## znf-598 RING-type E3 ubiquitin transferase, Caenorhabditis elegans

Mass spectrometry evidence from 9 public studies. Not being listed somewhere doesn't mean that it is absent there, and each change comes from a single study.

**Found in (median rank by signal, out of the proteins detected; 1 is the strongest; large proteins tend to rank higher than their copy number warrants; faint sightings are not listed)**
* whole animal — no. 1900 of 5000 (3 studies, 1400 to 2300)
* gonad — no. 1700 of 2500 (1 study)
* whole organism — no. 2500 of 5100 (3 studies, 1400 to 3000)
* young adult — no. 2600 of 4900 (1 study)

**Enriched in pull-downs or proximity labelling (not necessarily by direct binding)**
* streptavidin pull-downs of biotinylated proteins from whole Caenorhabditis elegans animals; DAF-16::TurboID pull-down vs control line pull-down, wild-type background: 29× (n=3)
* streptavidin pull-downs of biotinylated proteins from whole Caenorhabditis elegans animals; DAF-16::TurboID pull-down in daf-2(e1370) vs control line pull-down: 29× (n=3)
* oligo(dT) pull-downs from young adult wild-type Caenorhabditis elegans worms; UV-crosslinked vs non-crosslinked oligo(dT) capture, wild type: 81× (n=2)
* oligo(dT) pull-downs from young adult vhl-1(ok161) mutant Caenorhabditis elegans worms; UV-crosslinked vs non-crosslinked oligo(dT) capture, vhl-1(ok161) mutant: 61× (n=2)